## TMEM98 (Transmembrane protein 98) in Homo sapiens

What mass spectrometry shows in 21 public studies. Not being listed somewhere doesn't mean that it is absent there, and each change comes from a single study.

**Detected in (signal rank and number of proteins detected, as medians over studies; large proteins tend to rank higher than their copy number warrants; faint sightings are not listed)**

- retinal pigment epithelium | #2400 of 7100 (1 study)
- iPSC-derived dopaminergic neurons | #2800 of 8800 (1 study)
- iPSC-derived midbrain dopaminergic neurons | #3200 of 6800 (2 studies, 3100 to 3200)
- iPSC-derived retinal pigment epithelium | #3600 of 7600 (1 study)
- ARPE-19 cells | #3400 of 6600 (2 studies, 2800 to 4100)

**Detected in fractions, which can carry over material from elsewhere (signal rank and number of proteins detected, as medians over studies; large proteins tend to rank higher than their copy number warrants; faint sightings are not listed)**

- ARPE-19 cells, extracellular vesicles | #270 of 1700 (1 study)
- ARPE-19 cells, early endosomes | #610 of 2600 (1 study)
- SK-N-AS cells, plasma membrane | #1100 of 4400 (1 study)
- NB-EBC1 cells, plasma membrane | #1300 of 5000 (1 study)

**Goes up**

- differentiated polarized monolayers of human ARPE-19 cells | LPS (24 h) vs untreated | 1.3x (n=3)
- cultured human cells (FamC set) | Torin plus ATR inhibitor vs Torin alone | 1.4x (n=4)
- lysosomes isolated by Lyso-IP from human K562 CRISPRi cells (total lysosomal extract) | ATP6V1E1 knockdown vs non-targeting control | 3.9x (n=3)
- in vitro differentiated human SGBS adipocytes | 10 µM TBBPA vs DMSO (8 days) | 2.6x (n=4)
- human TOV-112D ovarian cancer cells treated with transfection reagent | tRNALeu(TAA) transfection vs no tRNA, both with 100 nM camptothecin | 2x (n=3)

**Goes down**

- human 1BR3-hTERT immortalized fibroblasts | 6 Gy irradiation (48 h) vs untreated, in PBRM1 knockout cells | 1.4x (n=2)
- embryoid bodies differentiated from human HS980 embryonic stem cells vs human HS980 embryonic stem cells | embryoid body differentiation vs undifferentiated stem cells | 1.4x (n=3)
- human HEK cells with inducible His-tagged SPG7 | doxycycline-induced SPG7 E409Q vs uninduced (DMSO) | 2x (n=5)
- NP-40-insoluble fraction of human IMR90 lung fibroblasts | replicative senescent vs proliferative, both ATP-supplemented | 1.7x (n=4)
- total lysate of human IMR90 lung fibroblasts | replicative senescent vs proliferative | 1.6x (n=4)
- human IMR90 lung fibroblasts | replicative senescence vs proliferative | 1.5x (n=4)
- human induced pluripotent stem cells 201B7 vs human dermal fibroblasts HDF1388 in culture | iPSC 201B7 vs parental dermal fibroblasts | quantified only in Fibroblasts (n=3)
- human PC3 cells | compound T (48 h) vs DMSO | 3.6x (n=3)
- human induced pluripotent stem cell-derived retinal pigment epithelium monolayers | 12 h after enzymatic dissociation vs undissociated monolayer | 1.6x (n=3)
- human induced pluripotent stem cell-derived retinal pigment epithelium monolayers | 48 h after enzymatic dissociation vs undissociated monolayer | 1.5x (n=3)

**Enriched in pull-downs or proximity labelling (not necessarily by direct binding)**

- streptavidin pull-downs of biotinylated proteins from human ARPE-19 cells stably expressing BirA* fusions | TMEM98-BirA* pull-down vs BirA* alone | quantified only in TMEM98-BirA* (n=3)

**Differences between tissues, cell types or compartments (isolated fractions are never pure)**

- human neural stem cells | nucleus vs cytosol | 3.1x lower (n=4)